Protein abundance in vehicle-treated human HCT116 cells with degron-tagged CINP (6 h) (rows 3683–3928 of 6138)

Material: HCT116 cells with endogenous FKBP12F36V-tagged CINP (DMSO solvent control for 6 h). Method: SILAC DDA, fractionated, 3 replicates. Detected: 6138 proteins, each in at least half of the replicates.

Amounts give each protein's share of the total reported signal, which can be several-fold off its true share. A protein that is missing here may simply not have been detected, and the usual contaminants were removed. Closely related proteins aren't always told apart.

3683. MTA3, Metastasis-associated protein MTA3  20 ppm
3684. WDR48, WD repeat-containing protein 48  20 ppm
3685. LIMS1/LIMS2, LIM and senescent cell antigen-like-containing domain protein 1  20 ppm
3686. RABEP1, Rab GTPase-binding effector protein 1  20 ppm, detected in 2 of 3
3687. CYFIP2, Cytoplasmic FMR1-interacting protein 2  20 ppm
3688. CHD1, Chromodomain-helicase-DNA-binding protein 1  20 ppm, detected in 2 of 3
3689. FZD6, Frizzled-6  20 ppm
3690. GLTP, Glycolipid transfer protein  20 ppm
3691. AIFM2, Ferroptosis suppressor protein 1  20 ppm
3692. TRAF2, TNF receptor-associated factor 2  20 ppm, detected in 2 of 3
3693. BLOC1S2, Biogenesis of lysosome-related organelles complex 1 subunit 2  20 ppm
3694. GCC2, GRIP and coiled-coil domain-containing protein 2  20 ppm
3695. NUDCD3, NudC domain-containing protein 3  20 ppm
3696. FAM107B, Protein FAM107B  20 ppm
3697. RFX1, MHC class II regulatory factor RFX1  20 ppm, detected in 2 of 3
3698. ERF, ETS domain-containing transcription factor ERF  20 ppm
3699. MED20, Mediator of RNA polymerase II transcription subunit 20  20 ppm
3700. AARS2, Alanine--tRNA ligase, mitochondrial  20 ppm
3701. TTC17, Tetratricopeptide repeat protein 17  20 ppm
3702. PITHD1, PITH domain-containing protein 1  20 ppm, detected in 2 of 3
3703. SETD3, Actin-histidine N-methyltransferase  20 ppm
3704. METAP1D, Methionine aminopeptidase 1D, mitochondrial  20 ppm
3705. MVB12A, Multivesicular body subunit 12A  20 ppm, detected in 2 of 3
3706. DDHD1, Phospholipase DDHD1  20 ppm
3707. SMC5, Structural maintenance of chromosomes protein 5  20 ppm
3708. SURF1, Surfeit locus protein 1  20 ppm
3709. MTO1, 5-taurinomethyluridine-[tRNA] synthase subunit MTO1, mitochondrial  20 ppm, detected in 2 of 3
3710. HOOK2, Protein Hook homolog 2  20 ppm, detected in 2 of 3
3711. AKT1, RAC-alpha serine/threonine-protein kinase  20 ppm, detected in 2 of 3
3712. MMUT, Methylmalonyl-CoA mutase, mitochondrial  20 ppm, detected in 2 of 3
3713. C19orf53, Leydig cell tumor 10 kDa protein homolog  20 ppm
3714. APIP, Methylthioribulose-1-phosphate dehydratase  20 ppm
3715. DHRS4, Dehydrogenase/reductase SDR family member 4  20 ppm
3716. UIMC1, BRCA1-A complex subunit RAP80  20 ppm, detected in 2 of 3
3717. SBNO1, Protein strawberry notch homolog 1  20 ppm
3718. CCS, Copper chaperone for superoxide dismutase  20 ppm
3719. COQ8B, Atypical kinase COQ8B, mitochondrial  20 ppm
3720. CDKN2AIP, CDKN2A-interacting protein  20 ppm
3721. ELL, RNA polymerase II elongation factor ELL  20 ppm, detected in 2 of 3
3722. SPG7, Mitochondrial inner membrane m-AAA protease component paraplegin  20 ppm
3723. YTHDC2, 3'-5' RNA helicase YTHDC2  20 ppm
3724. MET, Hepatocyte growth factor receptor  20 ppm
3725. RHEB, GTP-binding protein Rheb  20 ppm
3726. LSS, Lanosterol synthase  20 ppm
3727. EXOC4, Exocyst complex component 4  20 ppm, detected in 2 of 3
3728. VTI1A, Vesicle transport through interaction with t-SNAREs homolog 1A  20 ppm, detected in 2 of 3
3729. RIOK2, Serine/threonine-protein kinase RIO2  20 ppm
3730. RSRC2, Arginine/serine-rich coiled-coil protein 2  20 ppm, detected in 2 of 3
3731. CHCHD4, Mitochondrial intermembrane space import and assembly protein 40  20 ppm
3732. NSRP1, Nuclear speckle splicing regulatory protein 1  20 ppm
3733. ROR2, Tyrosine-protein kinase transmembrane receptor ROR2  20 ppm
3734. PI4KA, Phosphatidylinositol 4-kinase alpha  20 ppm
3735. RAB23, Ras-related protein Rab-23  20 ppm
3736. TRABD, TraB domain-containing protein  20 ppm, detected in 2 of 3
3737. INCENP, Inner centromere protein  20 ppm, detected in 2 of 3
3738. KCNA10, Potassium voltage-gated channel subfamily A member 10  20 ppm
3739. EPN2, Epsin-2  20 ppm
3740. TARS2, Threonine--tRNA ligase, mitochondrial  20 ppm, detected in 2 of 3
3741. KDM2A, Lysine-specific demethylase 2A  20 ppm
3742. KLF16, Krueppel-like factor 16  19 ppm
3743. PCF11, Pre-mRNA cleavage complex 2 protein Pcf11  19 ppm, detected in 2 of 3
3744. LANCL2, LanC-like protein 2  19 ppm
3745. TPM1, Tropomyosin alpha-1 chain  19 ppm, detected in 2 of 3
3746. SLC38A1, Sodium-coupled neutral amino acid symporter 1  19 ppm
3747. PSMG4, Proteasome assembly chaperone 4  19 ppm
3748. MED4, Mediator of RNA polymerase II transcription subunit 4  19 ppm, detected in 2 of 3
3749. MSTO1, Protein misato homolog 1  19 ppm
3750. OS9, Protein OS-9  19 ppm
3751. ESRP2, Epithelial splicing regulatory protein 2  19 ppm, detected in 2 of 3
3752. FAM118B, Protein FAM118B  19 ppm, detected in 2 of 3
3753. DYNLRB1/DYNLRB2, Dynein light chain roadblock-type 1  19 ppm, detected in 2 of 3
3754. SMAD2, Mothers against decapentaplegic homolog 2  19 ppm
3755. PLCG1, 1-phosphatidylinositol 4,5-bisphosphate phosphodiesterase gamma-1  19 ppm, detected in 2 of 3
3756. PUDP, Pseudouridine-5'-phosphatase  19 ppm
3757. ACSL1, Long-chain-fatty-acid--CoA ligase 1  19 ppm, detected in 2 of 3
3758. CD99, CD99 antigen  19 ppm, detected in 2 of 3
3759. CES2, Cocaine esterase  19 ppm
3760. ZGPAT, Zinc finger CCCH-type with G patch domain-containing protein  19 ppm
3761. SLC35A4, SLC35A4 upstream open reading frame protein  19 ppm
3762. DSCC1, Sister chromatid cohesion protein DCC1  19 ppm
3763. ZNF384, Zinc finger protein 384  19 ppm, detected in 2 of 3
3764. INTS11, Integrator complex subunit 11  19 ppm, detected in 2 of 3
3765. GCA, Grancalcin  19 ppm
3766. STXBP3, Syntaxin-binding protein 3  19 ppm
3767. NDUFB7, NADH dehydrogenase [ubiquinone] 1 beta subcomplex subunit 7  19 ppm, detected in 2 of 3
3768. NUP42, Nucleoporin NUP42  19 ppm
3769. SMARCAD1, SWI/SNF-related matrix-associated actin-dependent regulator of chromatin subfamily A containing DEAD/H box 1  19 ppm, detected in 2 of 3
3770. COA4, Cytochrome c oxidase assembly factor 4 homolog, mitochondrial  19 ppm
3771. MED16, Mediator of RNA polymerase II transcription subunit 16  19 ppm
3772. GUK1, Guanylate kinase  19 ppm
3773. AKAP17A, A-kinase anchor protein 17A  19 ppm
3774. SARG, Specifically androgen-regulated gene protein  19 ppm, detected in 2 of 3
3775. RECQL5, ATP-dependent DNA helicase Q5  19 ppm
3776. ASB1, Ankyrin repeat and SOCS box protein 1  19 ppm, detected in 2 of 3
3777. RNASEH2C, Ribonuclease H2 subunit C  19 ppm
3778. PLBD2, Putative phospholipase B-like 2  19 ppm, detected in 2 of 3
3779. VAMP3, Vesicle-associated membrane protein 3  19 ppm
3780. ADAP1, Arf-GAP with dual PH domain-containing protein 1  19 ppm, detected in 2 of 3
3781. MYADM, Myeloid-associated differentiation marker  19 ppm, detected in 2 of 3
3782. LPCAT2, Lysophosphatidylcholine acyltransferase 2  19 ppm
3783. EXOC1, Exocyst complex component 1  19 ppm
3784. KCMF1, E3 ubiquitin-protein ligase KCMF1  19 ppm, detected in 2 of 3
3785. MACROD1, ADP-ribose glycohydrolase MACROD1  19 ppm, detected in 2 of 3
3786. PFKFB3, 6-phosphofructo-2-kinase/fructose-2,6-bisphosphatase 3  19 ppm, detected in 2 of 3
3787. TUBA1A, Tubulin alpha-1A chain  19 ppm
3788. LGALS7, Galectin-7  19 ppm
3789. ARMC1, Armadillo repeat-containing protein 1  19 ppm
3790. CDYL, Chromodomain Y-like protein  19 ppm
3791. PRAG1, Inactive tyrosine-protein kinase PRAG1  19 ppm
3792. FOSL1, Fos-related antigen 1  19 ppm, detected in 2 of 3
3793. NECAP2, Adaptin ear-binding coat-associated protein 2  19 ppm
3794. CDIPT, CDP-diacylglycerol--inositol 3-phosphatidyltransferase  19 ppm
3795. CHMP2A, Charged multivesicular body protein 2a  19 ppm
3796. ADAT3, Probable inactive tRNA-specific adenosine deaminase-like protein 3  19 ppm, detected in 2 of 3
3797. SNRNP27, U4/U6.U5 small nuclear ribonucleoprotein 27 kDa protein  19 ppm
3798. CHMP1B, Charged multivesicular body protein 1b  19 ppm
3799. RIPK1, Receptor-interacting serine/threonine-protein kinase 1  19 ppm, detected in 2 of 3
3800. CWC15, Spliceosome-associated protein CWC15 homolog  19 ppm, detected in 2 of 3
3801. BRK1, Protein BRICK1  19 ppm
3802. SETD1A, Histone-lysine N-methyltransferase SETD1A  19 ppm
3803. APOBEC3F, DNA dC->dU-editing enzyme APOBEC-3F  19 ppm
3804. TRPM4, Transient receptor potential cation channel subfamily M member 4  19 ppm, detected in 2 of 3
3805. EMSY, BRCA2-interacting transcriptional repressor EMSY  19 ppm
3806. RBMXL1, RNA binding motif protein, X-linked-like-1  19 ppm
3807. QKI, KH domain-containing RNA-binding protein QKI  19 ppm
3808. MCRIP1, Mapk-regulated corepressor-interacting protein 1  19 ppm
3809. ATP1A3, Sodium/potassium-transporting ATPase subunit alpha-3  19 ppm, detected in 2 of 3
3810. CA13, Carbonic anhydrase 13  19 ppm, detected in 2 of 3
3811. ELP2, Elongator complex protein 2  19 ppm, detected in 2 of 3
3812. POLR3C, DNA-directed RNA polymerase III subunit RPC3  19 ppm
3813. RAI1, Retinoic acid-induced protein 1  19 ppm, detected in 2 of 3
3814. GNAI3, Guanine nucleotide-binding protein G(i) subunit alpha-3  19 ppm
3815. TUBGCP3, Gamma-tubulin complex component 3  19 ppm, detected in 2 of 3
3816. DNAJC16, DnaJ homolog subfamily C member 16  19 ppm
3817. CAMK2D, Calcium/calmodulin-dependent protein kinase type II subunit delta  19 ppm
3818. DPY30, Protein dpy-30 homolog  19 ppm, detected in 2 of 3
3819. ZBTB10, Zinc finger and BTB domain-containing protein 10  19 ppm, detected in 2 of 3
3820. ACTR5, Actin-related protein 5  19 ppm
3821. NSMCE1, Non-structural maintenance of chromosomes element 1 homolog  18 ppm, detected in 2 of 3
3822. PIN4, Peptidyl-prolyl cis-trans isomerase NIMA-interacting 4  18 ppm, detected in 2 of 3
3823. VMA21, Vacuolar ATPase assembly integral membrane protein VMA21  18 ppm
3824. MSLN, Mesothelin  18 ppm
3825. NACC1, Nucleus accumbens-associated protein 1  18 ppm
3826. PPIC, Peptidyl-prolyl cis-trans isomerase C  18 ppm
3827. P4HA2, Prolyl 4-hydroxylase subunit alpha-2  18 ppm
3828. ARHGAP35, Rho GTPase-activating protein 35  18 ppm
3829. RBM45, RNA-binding protein 45  18 ppm
3830. CHRAC1, Chromatin accessibility complex protein 1  18 ppm, detected in 2 of 3
3831. AASDHPPT, L-aminoadipate-semialdehyde dehydrogenase-phosphopantetheinyl transferase  18 ppm, detected in 2 of 3
3832. UBE4B, Ubiquitin conjugation factor E4 B  18 ppm, detected in 2 of 3
3833. GTPBP6, Putative GTP-binding protein 6  18 ppm
3834. PACS1, Phosphofurin acidic cluster sorting protein 1  18 ppm, detected in 2 of 3
3835. LZIC, Protein LZIC  18 ppm, detected in 2 of 3
3836. MTRF1L, Peptide chain release factor 1-like, mitochondrial  18 ppm
3837. ITGA5, Integrin alpha-5  18 ppm, detected in 2 of 3
3838. FAM8A1, Protein FAM8A1  18 ppm
3839. KIF13B, Kinesin-like protein KIF13B  18 ppm
3840. ADD3, Gamma-adducin  18 ppm
3841. SLC6A8, Sodium- and chloride-dependent creatine transporter 1  18 ppm
3842. FIS1, Mitochondrial fission 1 protein  18 ppm
3843. PEX19, Peroxisomal biogenesis factor 19  18 ppm, detected in 2 of 3
3844. MFN1, Mitofusin-1  18 ppm
3845. SLC33A1, Acetyl-coenzyme A transporter 1  18 ppm
3846. ARAP1, Arf-GAP with Rho-GAP domain, ANK repeat and PH domain-containing protein 1  18 ppm
3847. CUTA, CutA divalent cation tolerance homolog  18 ppm, detected in 2 of 3
3848. PYGM, Glycogen phosphorylase, muscle form  18 ppm
3849. COMMD5, COMM domain-containing protein 5  18 ppm
3850. ABHD12, Lysophosphatidylserine lipase ABHD12  18 ppm
3851. TMEM65, Transmembrane protein 65  18 ppm
3852. ARHGEF12, Rho guanine nucleotide exchange factor 12  18 ppm, detected in 2 of 3
3853. TOP3B, DNA topoisomerase 3-beta-1  18 ppm, detected in 2 of 3
3854. FSAF1, 40S small subunit processome assembly factor 1  18 ppm
3855. PDS5B, Sister chromatid cohesion protein PDS5 homolog B  18 ppm
3856. ANKZF1, tRNA endonuclease ANKZF1  18 ppm
3857. LIAS, Lipoyl synthase, mitochondrial  18 ppm
3858. FAM89A, Protein FAM89A  18 ppm
3859. SLC1A3, Excitatory amino acid transporter 1  18 ppm
3860. LARP1B, La-related protein 1B  18 ppm
3861. BICD2, Protein bicaudal D homolog 2  18 ppm, detected in 2 of 3
3862. GCC1, GRIP and coiled-coil domain-containing protein 1  18 ppm, detected in 2 of 3
3863. EXOC6B, Exocyst complex component 6B  18 ppm
3864. CHMP7, Charged multivesicular body protein 7  18 ppm
3865. SAC3D1, SAC3 domain-containing protein 1  18 ppm
3866. ATG9A, Autophagy-related protein 9A  18 ppm
3867. KDM3A, Lysine-specific demethylase 3A  18 ppm
3868. SMG9, Nonsense-mediated mRNA decay factor SMG9  18 ppm, detected in 2 of 3
3869. CRIP2, Cysteine-rich protein 2  18 ppm
3870. VIPAS39, Spermatogenesis-defective protein 39 homolog  18 ppm
3871. RTCA, RNA 3'-terminal phosphate cyclase  18 ppm
3872. SMDT1, Essential MCU regulator, mitochondrial  18 ppm
3873. UAP1, UDP-N-acetylhexosamine pyrophosphorylase  18 ppm, detected in 2 of 3
3874. PPIP5K2, Inositol hexakisphosphate and diphosphoinositol-pentakisphosphate kinase 2  18 ppm
3875. ARHGAP29, Rho GTPase-activating protein 29  18 ppm
3876. SP100, Nuclear autoantigen Sp-100  18 ppm
3877. GLYR1, Cytokine-like nuclear factor N-PAC  18 ppm
3878. VPS45, Vacuolar protein sorting-associated protein 45  18 ppm
3879. DPH1, 2-(3-amino-3-carboxypropyl)histidine synthase subunit 1  18 ppm
3880. RICTOR, Rapamycin-insensitive companion of mTOR  18 ppm
3881. GID8, Glucose-induced degradation protein 8 homolog  18 ppm, detected in 2 of 3
3882. ALAS1, 5-aminolevulinate synthase, non-specific, mitochondrial  18 ppm
3883. CAMSAP1, Calmodulin-regulated spectrin-associated protein 1  18 ppm, detected in 2 of 3
3884. POLR3F, DNA-directed RNA polymerase III subunit RPC6  18 ppm, detected in 2 of 3
3885. TANC2, Protein TANC2  18 ppm, detected in 2 of 3
3886. SDHC, Succinate dehydrogenase cytochrome b560 subunit, mitochondrial  18 ppm
3887. SRFBP1, Serum response factor-binding protein 1  18 ppm
3888. SAV1, Protein salvador homolog 1  18 ppm
3889. TEX264, Testis-expressed protein 264  18 ppm, detected in 2 of 3
3890. GDPGP1, GDP-D-glucose phosphorylase 1  18 ppm, detected in 2 of 3
3891. NFKB1, Nuclear factor NF-kappa-B p105 subunit  18 ppm
3892. ACAP2, Arf-GAP with coiled-coil, ANK repeat and PH domain-containing protein 2  18 ppm
3893. NDOR1, NADPH-dependent diflavin oxidoreductase 1  18 ppm, detected in 2 of 3
3894. RNASEH2B, Ribonuclease H2 subunit B  18 ppm
3895. SLC44A2, Choline transporter-like protein 2  18 ppm
3896. PCCA, Propionyl-CoA carboxylase alpha chain, mitochondrial  18 ppm, detected in 2 of 3
3897. PARG, Poly(ADP-ribose) glycohydrolase  18 ppm, detected in 2 of 3
3898. SORBS3, Vinexin  18 ppm, detected in 2 of 3
3899. ZNF316, Zinc finger protein 316  17 ppm, detected in 2 of 3
3900. AP1G2, AP-1 complex subunit gamma-like 2  17 ppm
3901. SCOC, Short coiled-coil protein  17 ppm
3902. SH3BP4, SH3 domain-binding protein 4  17 ppm
3903. PKP4, Plakophilin-4  17 ppm
3904. KHDC4, KH homology domain-containing protein 4  17 ppm
3905. INTS10, Integrator complex subunit 10  17 ppm
3906. SIRT5, NAD-dependent protein deacylase sirtuin-5, mitochondrial  17 ppm
3907. MED13L, Mediator of RNA polymerase II transcription subunit 13-like  17 ppm, detected in 2 of 3
3908. NAA30, N-alpha-acetyltransferase 30  17 ppm
3909. WDR11, WD repeat-containing protein 11  17 ppm
3910. STAM2, Signal transducing adapter molecule 2  17 ppm, detected in 2 of 3
3911. SGTB, Small glutamine-rich tetratricopeptide repeat-containing protein beta  17 ppm, detected in 2 of 3
3912. C1orf122, Uncharacterized protein C1orf122  17 ppm
3913. ALDH5A1, Succinate-semialdehyde dehydrogenase, mitochondrial  17 ppm
3914. CCDC186, Coiled-coil domain-containing protein 186  17 ppm, detected in 2 of 3
3915. INTS12, Integrator complex subunit 12  17 ppm
3916. TBK1, Serine/threonine-protein kinase TBK1  17 ppm
3917. SRPK2, SRSF protein kinase 2  17 ppm
3918. FASTKD1, FAST kinase domain-containing protein 1, mitochondrial  17 ppm
3919. PTP4A1, Protein tyrosine phosphatase type IVA 1  17 ppm
3920. PIK3C3, Phosphatidylinositol 3-kinase catalytic subunit type 3  17 ppm
3921. TXNL4A, Thioredoxin-like protein 4A  17 ppm
3922. EYA3, Protein phosphatase EYA3  17 ppm, detected in 2 of 3
3923. CDC42BPG, Serine/threonine-protein kinase MRCK gamma  17 ppm
3924. DHRS3, Short-chain dehydrogenase/reductase 3  17 ppm
3925. PHLDB1, Pleckstrin homology-like domain family B member 1  17 ppm, detected in 2 of 3
3926. EPN3, Epsin-3  17 ppm
3927. CTDSPL2, CTD small phosphatase-like protein 2  17 ppm
3928. FRMD8, FERM domain-containing protein 8  17 ppm, detected in 2 of 3